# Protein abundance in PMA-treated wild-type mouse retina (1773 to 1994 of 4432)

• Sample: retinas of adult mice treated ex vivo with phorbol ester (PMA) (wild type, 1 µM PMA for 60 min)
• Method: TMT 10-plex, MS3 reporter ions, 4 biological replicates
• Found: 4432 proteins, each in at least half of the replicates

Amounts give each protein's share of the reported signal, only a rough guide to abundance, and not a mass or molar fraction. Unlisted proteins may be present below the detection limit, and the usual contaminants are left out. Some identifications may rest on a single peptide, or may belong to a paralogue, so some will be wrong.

| rank | symbol | description | share (ppm) |
| --- | --- | --- | --- |
| 1773 | Adk | Adenosine kinase | 46 |
| 1774 | Cpa3 | Mast cell carboxypeptidase A | 45 |
| 1775 | Ppp1r12c | Protein phosphatase 1 regulatory subunit 12C | 45 |
| 1776 | Dlg3 | Disks large homolog 3 | 45 |
| 1777 | Sumo1 | Small ubiquitin-related modifier 1 | 45 |
| 1778 | Znf691 | Zinc finger protein 691 | 45 |
| 1779 | Mrps7 | Small ribosomal subunit protein uS7m | 45 |
| 1780 | Gdpd1 | Lysophospholipase D GDPD1 | 45 |
| 1781 | Gadd45gip1 | Large ribosomal subunit protein mL64 | 45 |
| 1782 | Sh3glb1 | Endophilin-B1 | 45 |
| 1783 | Trnt1 | CCA tRNA nucleotidyltransferase 1, mitochondrial | 45 |
| 1784 | Ube2d2 | Ubiquitin-conjugating enzyme E2 D2 | 45 |
| 1785 | Max | Protein max | 45 |
| 1786 | Mcu | Calcium uniporter protein, mitochondrial | 45 |
| 1787 | Atn1 | Atrophin-1 | 45 |
| 1788 | Ccnt1 | Cyclin-T1 | 45 |
| 1789 | Emc8 | ER membrane protein complex subunit 8 | 45 |
| 1790 | Setd2 | Histone-lysine N-methyltransferase SETD2 | 45 |
| 1791 | Lig1 | DNA ligase 1 | 45 |
| 1792 | Gosr2 | Golgi SNAP receptor complex member 2 | 45 |
| 1793 | Cwc22 | Pre-mRNA-splicing factor CWC22 homolog | 45 |
| 1794 | Dffa | DNA fragmentation factor subunit alpha | 45 |
| 1795 | Gbe1 | 1,4-alpha-glucan-branching enzyme | 45 |
| 1796 | Rgs7 | Regulator of G-protein signaling 7 | 45 |
| 1797 | Snrpe | Small nuclear ribonucleoprotein E | 44 |
| 1798 | Pja1 | E3 ubiquitin-protein ligase Praja-1 | 44 |
| 1799 | Cyfip2 | Cytoplasmic FMR1-interacting protein 2 | 44 |
| 1800 | Fahd2a | Oxaloacetate tautomerase Fahd2a, mitochondrial | 44 |
| 1801 | Ap2a1 | AP-2 complex subunit alpha-1 | 44 |
| 1802 | Fam120c | Constitutive coactivator of PPAR-gamma-like protein 2 | 44 |
| 1803 | Rab1b | Ras-related protein Rab-1B | 44 |
| 1804 | Armt1 | Damage-control phosphatase ARMT1 | 44 |
| 1805 | Mars1 | Methionine--tRNA ligase, cytoplasmic | 44 |
| 1806 | Prdm8 | PR domain zinc finger protein 8 | 44 |
| 1807 | Srpk2 | SRSF protein kinase 2 | 44 |
| 1808 | Zwint | Outer kinetochore KNL1 complex subunit ZWINT | 44 |
| 1809 | Rala | Ras-related protein Ral-A | 43 |
| 1810 | Polr2b | DNA-directed RNA polymerase II subunit RPB2 | 43 |
| 1811 | Ptbp2 | Polypyrimidine tract-binding protein 2 | 43 |
| 1812 | Ahcyl2 | Putative adenosylhomocysteinase 3 | 43 |
| 1813 | Reep2 | Receptor expression-enhancing protein 2 | 43 |
| 1814 | Psme1 | Proteasome activator complex subunit 1 | 43 |
| 1815 | Cbll1 | E3 ubiquitin-protein ligase Hakai | 43 |
| 1816 | Dmtn | Dematin | 43 |
| 1817 | Vamp2 | Vesicle-associated membrane protein 2 | 43 |
| 1818 | Pals2 | Protein PALS2 | 43 |
| 1819 | Psmc6 | 26S proteasome regulatory subunit 10B | 43 |
| 1820 | Ikzf5 | Zinc finger protein Pegasus | 43 |
| 1821 | Gng12 | Guanine nucleotide-binding protein G(I)/G(S)/G(O) subunit gamma-12 | 43 |
| 1822 | Kars1 | Lysine--tRNA ligase | 42 |
| 1823 | Emx1 | Homeobox protein EMX1 | 42 |
| 1824 | Gnai2 | Guanine nucleotide-binding protein G(i) subunit alpha-2 | 42 |
| 1825 | Cttnbp2 | Cortactin-binding protein 2 | 42 |
| 1826 | Elof1 | Transcription elongation factor 1 homolog | 42 |
| 1827 | Cript | Cysteine-rich PDZ-binding protein | 42 |
| 1828 | Cryaa | Alpha-crystallin A chain | 42 |
| 1829 | Clu | Clusterin | 42 |
| 1830 | Decr1 | 2,4-dienoyl-CoA reductase [(3E)-enoyl-CoA-producing], mitochondrial | 42 |
| 1831 | Ap2b1 | AP-2 complex subunit beta | 42 |
| 1832 | Mtus2 | Microtubule-associated tumor suppressor candidate 2 homolog | 42 |
| 1833 | Ablim2 | Actin-binding LIM protein 2 | 42 |
| 1834 | Gpatch8 | G patch domain-containing protein 8 | 42 |
| 1835 | Ccdc137 | Coiled-coil domain-containing protein 137 | 42 |
| 1836 | Plrg1 | Pleiotropic regulator 1 | 41 |
| 1837 | Adar | Double-stranded RNA-specific adenosine deaminase | 41 |
| 1838 | Cc2d1a | Coiled-coil and C2 domain-containing protein 1A | 41 |
| 1839 | Me2 | NAD-dependent malic enzyme, mitochondrial | 41 |
| 1840 | Nlrp5 | NACHT, LRR and PYD domains-containing protein 5 | 41 |
| 1841 | Trpm1 | Transient receptor potential cation channel subfamily M member 1 | 41 |
| 1842 | Map1s | Microtubule-associated protein 1S | 41 |
| 1843 | Nomo1 | BOS complex subunit NOMO1 | 41 |
| 1844 | Dlgap4 | Disks large-associated protein 4 | 41 |
| 1845 | Steep1 | STING ER exit protein | 41 |
| 1846 | Actr2 | Actin-related protein 2 | 41 |
| 1847 | Sptb | Spectrin beta chain, erythrocytic | 41 |
| 1848 | Luc7l | Putative RNA-binding protein Luc7-like 1 | 41 |
| 1849 | Mtrfr | Mitochondrial translation release factor in rescue | 41 |
| 1850 | Snrpd1 | Small nuclear ribonucleoprotein Sm D1 | 41 |
| 1851 | Eci2 | Enoyl-CoA delta isomerase 2 | 41 |
| 1852 | Dhrs1 | Dehydrogenase/reductase SDR family member 1 | 41 |
| 1853 | Eef1d | Elongation factor 1-delta | 41 |
| 1854 | Syf2 | Pre-mRNA-splicing factor SYF2 | 41 |
| 1855 | Mpi | Mannose-6-phosphate isomerase | 41 |
| 1856 | Septin4 | Septin-4 | 41 |
| 1857 | Rab3ip | Rab-3A-interacting protein | 41 |
| 1858 | Tmed10 | Transmembrane emp24 domain-containing protein 10 | 40 |
| 1859 | Znf431 | Zinc finger protein 431 | 40 |
| 1860 | Rere | Arginine-glutamic acid dipeptide repeats protein | 40 |
| 1861 | Vps4a | Vacuolar protein sorting-associated protein 4A | 40 |
| 1862 | Ywhab | 14-3-3 protein beta/alpha | 40 |
| 1863 | Ppp4r2 | Serine/threonine-protein phosphatase 4 regulatory subunit 2 | 40 |
| 1864 | Apool | MICOS complex subunit Mic27 | 40 |
| 1865 | Pex5l | PEX5-related protein | 40 |
| 1866 | Llph | Protein LLP homolog | 40 |
| 1867 | Dnajb2 | DnaJ homolog subfamily B member 2 | 40 |
| 1868 | Ppil1 | Peptidyl-prolyl cis-trans isomerase-like 1 | 40 |
| 1869 | Repin1 | DNA-binding protein REPIN1 | 40 |
| 1870 | Mrps16 | Small ribosomal subunit protein bS16m | 40 |
| 1871 | Cmc4 | Cx9C motif-containing protein 4 | 40 |
| 1872 | Cops8 | COP9 signalosome complex subunit 8 | 40 |
| 1873 | Dmd | Dystrophin | 40 |
| 1874 | Rybp | RING1 and YY1-binding protein | 40 |
| 1875 | Shank2 | SH3 and multiple ankyrin repeat domains protein 2 | 40 |
| 1876 | Dctn4 | Dynactin subunit 4 | 40 |
| 1877 | Wasl | Actin nucleation-promoting factor WASL | 40 |
| 1878 | Q6PIU9 | Uncharacterized protein FLJ45252 homolog | 40 |
| 1879 | Ahctf1 | Protein ELYS | 40 |
| 1880 | Ndufa9 | NADH dehydrogenase [ubiquinone] 1 alpha subcomplex subunit 9, mitochondrial | 40 |
| 1881 | Paf1 | RNA polymerase II-associated factor 1 homolog | 40 |
| 1882 | Rae1 | mRNA export factor | 40 |
| 1883 | Jmy | Junction-mediating and -regulatory protein | 40 |
| 1884 | Gigyf2 | GRB10-interacting GYF protein 2 | 40 |
| 1885 | Nol7 | U3 small nucleolar RNA-associated protein NOL7 | 40 |
| 1886 | Kpna1 | Importin subunit alpha-5 | 40 |
| 1887 | Ncor1 | Nuclear receptor corepressor 1 | 39 |
| 1888 | Erc1 | ELKS/Rab6-interacting/CAST family member 1 | 39 |
| 1889 | Rpap3 | RNA polymerase II-associated protein 3 | 39 |
| 1890 | Smap1 | Stromal membrane-associated protein 1 | 39 |
| 1891 | Rnaseh2c | Ribonuclease H2 subunit C | 39 |
| 1892 | Ptbp1 | Polypyrimidine tract-binding protein 1 | 39 |
| 1893 | Zyx | Zyxin | 39 |
| 1894 | Slc25a46 | Mitochondrial outer membrane protein SLC25A46 | 39 |
| 1895 | Pcyt1a | Choline-phosphate cytidylyltransferase A | 39 |
| 1896 | Cdh2 | Cadherin-2 | 39 |
| 1897 | Esd | S-formylglutathione hydrolase | 39 |
| 1898 | Elovl4 | Very long chain fatty acid elongase 4 | 39 |
| 1899 | Ppil4 | Peptidyl-prolyl cis-trans isomerase-like 4 | 39 |
| 1900 | Gsk3b | Glycogen synthase kinase-3 beta | 39 |
| 1901 | Emsy | BRCA2-interacting transcriptional repressor EMSY | 39 |
| 1902 | Wbp2 | WW domain-binding protein 2 | 39 |
| 1903 | Septin8 | Septin-8 | 39 |
| 1904 | Stard10 | START domain-containing protein 10 | 39 |
| 1905 | Elfn2 | Protein phosphatase 1 regulatory subunit 29 | 39 |
| 1906 | Ppib | Peptidyl-prolyl cis-trans isomerase B | 39 |
| 1907 | Eps8 | Epidermal growth factor receptor kinase substrate 8 | 39 |
| 1908 | Slc17a7 | Vesicular glutamate transporter 1 | 39 |
| 1909 | Erbin | Erbin | 39 |
| 1910 | Mettl14 | N(6)-adenosine-methyltransferase non-catalytic subunit METTL14 | 39 |
| 1911 | Epn2 | Epsin-2 | 38 |
| 1912 | Unk | RING finger protein unkempt homolog | 38 |
| 1913 | Tox4 | TOX high mobility group box family member 4 | 38 |
| 1914 | Cat | Catalase | 38 |
| 1915 | Ccdc25 | Coiled-coil domain-containing protein 25 | 38 |
| 1916 | Sbspon | Somatomedin-B and thrombospondin type-1 domain-containing protein | 38 |
| 1917 | Dbt | Lipoamide acyltransferase component of branched-chain alpha-keto acid dehydrogenase complex, mitochondrial | 38 |
| 1918 | Kcnip4 | Kv channel-interacting protein 4 | 38 |
| 1919 | Nol9 | Polynucleotide 5'-hydroxyl-kinase NOL9 | 38 |
| 1920 | Pip5k1c | Phosphatidylinositol 4-phosphate 5-kinase type-1 gamma | 38 |
| 1921 | Hpf1 | Histone PARylation factor 1 | 38 |
| 1922 | Polr2f | DNA-directed RNA polymerases I, II, and III subunit RPABC2 | 38 |
| 1923 | Prpf38b | Pre-mRNA-splicing factor 38B | 38 |
| 1924 | Vps11 | Vacuolar protein sorting-associated protein 11 homolog | 38 |
| 1925 | Reep6 | Receptor expression-enhancing protein 6 | 38 |
| 1926 | Serpinh1 | Serpin H1 | 38 |
| 1927 | Srgap3 | SLIT-ROBO Rho GTPase-activating protein 3 | 38 |
| 1928 | Slc30a9 | Proton-coupled zinc antiporter SLC30A9, mitochondrial | 38 |
| 1929 | Sdr39u1 | Epimerase family protein SDR39U1 | 38 |
| 1930 | Rpa2 | Replication protein A 32 kDa subunit | 38 |
| 1931 | Khdc4 | KH homology domain-containing protein 4 | 38 |
| 1932 | Shfl | Shiftless antiviral inhibitor of ribosomal frameshifting protein homolog | 38 |
| 1933 | Asap1 | Arf-GAP with SH3 domain, ANK repeat and PH domain-containing protein 1 | 37 |
| 1934 | Oplah | 5-oxoprolinase | 37 |
| 1935 | Cc2d2a | Coiled-coil and C2 domain-containing protein 2A | 37 |
| 1936 | Hcn1 | Potassium/sodium hyperpolarization-activated cyclic nucleotide-gated channel 1 | 37 |
| 1937 | Polb | DNA polymerase beta | 37 |
| 1938 | Cxadr | Coxsackievirus and adenovirus receptor homolog | 37 |
| 1939 | Nipbl | Nipped-B-like protein | 37 |
| 1940 | Chd7 | Chromodomain-helicase-DNA-binding protein 7 | 37 |
| 1941 | Gsr | Glutathione reductase, mitochondrial | 37 |
| 1942 | Map2k2 | Dual specificity mitogen-activated protein kinase kinase 2 | 37 |
| 1943 | Xrcc1 | DNA repair protein XRCC1 | 37 |
| 1944 | Mylk | Myosin light chain kinase, smooth muscle | 37 |
| 1945 | Ppm1a | Protein phosphatase 1A | 37 |
| 1946 | Rap1gap | Rap1 GTPase-activating protein 1 | 37 |
| 1947 | Gkap1 | G kinase-anchoring protein 1 | 37 |
| 1948 | Ndufv3 | NADH dehydrogenase [ubiquinone] flavoprotein 3, mitochondrial | 37 |
| 1949 | Psmd11 | 26S proteasome non-ATPase regulatory subunit 11 | 37 |
| 1950 | Phf20l1 | PHD finger protein 20-like protein 1 | 37 |
| 1951 | Dnajc17 | DnaJ homolog subfamily C member 17 | 37 |
| 1952 | Pom121 | Nuclear envelope pore membrane protein POM 121 | 36 |
| 1953 | Eml3 | Echinoderm microtubule-associated protein-like 3 | 36 |
| 1954 | Ptn | Pleiotrophin | 36 |
| 1955 | Cacng3 | Voltage-dependent calcium channel gamma-3 subunit | 36 |
| 1956 | Spice1 | Spindle and centriole-associated protein 1 | 36 |
| 1957 | Rnf11 | RING finger protein 11 | 36 |
| 1958 | Maip1 | m-AAA protease-interacting protein 1, mitochondrial | 36 |
| 1959 | Chchd7 | Coiled-coil-helix-coiled-coil-helix domain-containing protein 7 | 36 |
| 1960 | Psmd3 | 26S proteasome non-ATPase regulatory subunit 3 | 36 |
| 1961 | Atic | Bifunctional purine biosynthesis protein ATIC | 36 |
| 1962 | Mbd3 | Methyl-CpG-binding domain protein 3 | 36 |
| 1963 | Ctnnd2 | Catenin delta-2 | 36 |
| 1964 | Rsrc2 | Arginine/serine-rich coiled-coil protein 2 | 36 |
| 1965 | H3c2 | Histone H3.2 | 36 |
| 1966 | Cdkn2c | Cyclin-dependent kinase 4 inhibitor C | 36 |
| 1967 | Nap1l1 | Nucleosome assembly protein 1-like 1 | 36 |
| 1968 | Fkbp15 | FK506-binding protein 15 | 36 |
| 1969 | Eif2b4 | Translation initiation factor eIF2B subunit delta | 36 |
| 1970 | Dnm3 | Dynamin-3 | 36 |
| 1971 | Brsk2 | Serine/threonine-protein kinase BRSK2 | 36 |
| 1972 | Kbtbd11 | Kelch repeat and BTB domain-containing protein 11 | 36 |
| 1973 | Nav3 | Neuron navigator 3 | 35 |
| 1974 | Unc45a | Protein unc-45 homolog A | 35 |
| 1975 | Rnf114 | E3 ubiquitin-protein ligase RNF114 | 35 |
| 1976 | Ahdc1 | Transcription factor Gibbin | 35 |
| 1977 | Tfip11 | Tuftelin-interacting protein 11 | 35 |
| 1978 | Mbp | Myelin basic protein | 35 |
| 1979 | Epm2aip1 | EPM2A-interacting protein 1 | 35 |
| 1980 | Smug1 | Single-strand selective monofunctional uracil DNA glycosylase | 35 |
| 1981 | Q9CWU4 | UPF0690 protein C1orf52 homolog | 35 |
| 1982 | Btbd8 | BTB/POZ domain-containing protein 8 | 35 |
| 1983 | Eif4enif1 | Eukaryotic translation initiation factor 4E transporter | 35 |
| 1984 | Rbbp5 | Retinoblastoma-binding protein 5 | 35 |
| 1985 | H3-5 | Histone H3.3C | 35 |
| 1986 | Rom1 | Rod outer segment membrane protein 1 | 35 |
| 1987 | Sccpdh | Saccharopine dehydrogenase-like oxidoreductase | 35 |
| 1988 | Gprasp1 | G-protein coupled receptor-associated sorting protein 1 | 35 |
| 1989 | Ess2 | Splicing factor ESS-2 homolog | 35 |
| 1990 | Fam133b | Protein FAM133B | 35 |
| 1991 | Cox4i2 | Cytochrome c oxidase subunit 4 isoform 2, mitochondrial | 35 |
| 1992 | Nufip2 | FMR1-interacting protein NUFIP2 | 35 |
| 1993 | Ticrr | Treslin | 35 |
| 1994 | Pnkd | Probable thioesterase PNKD | 35 |